# OLA1 Obg-like ATPase 1 in Gallus gallus [Q5ZM25]

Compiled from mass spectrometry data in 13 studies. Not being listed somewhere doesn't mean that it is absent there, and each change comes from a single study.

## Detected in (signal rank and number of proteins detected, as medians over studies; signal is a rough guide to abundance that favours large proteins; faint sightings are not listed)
- bursa of Fabricius (Gallus gallus with Reticuloendotheliosis virus)	no. 240 of 5600 (1 study)
- breast muscle	no. 150 of 1300 (1 study)
- DF-1 cells	no. 300 of 2800 (1 study)
- midbrain	no. 420 of 5800 (1 study)
- DT40 cells	no. 440 of 5100 (2 studies, 400 to 480)
- embryonic fibroblasts	no. 340 of 2300 (1 study)
- DF-1 cells (Gallus gallus with Infectious bursal disease virus)	no. 460 of 2900 (1 study)
- chondrogenic micromass culture	no. 680 of 5900 (1 study)
- brain	no. 710 of 6300 (1 study)
- liver	no. 1100 of 5300 (1 study)
- egg tooth	no. 660 of 1400 (1 study)
- upper beak epithelium	no. 860 of 1500 (1 study)

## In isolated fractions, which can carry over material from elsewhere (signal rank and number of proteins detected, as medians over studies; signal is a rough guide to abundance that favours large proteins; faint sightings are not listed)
- pectoralis major muscle, sarcoplasmic reticulum	no. 310 of 1700 (1 study)
- DT40 cells, chromatin	no. 530 of 4200 (1 study)

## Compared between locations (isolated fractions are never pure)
- migrasomes (collagen) vs cell body, in Gallus gallus embryo cells: 1.5-fold lower (n=3)
- migrasomes (trypsin) vs cell body, in Gallus gallus embryo cells: 1.6-fold lower (n=2)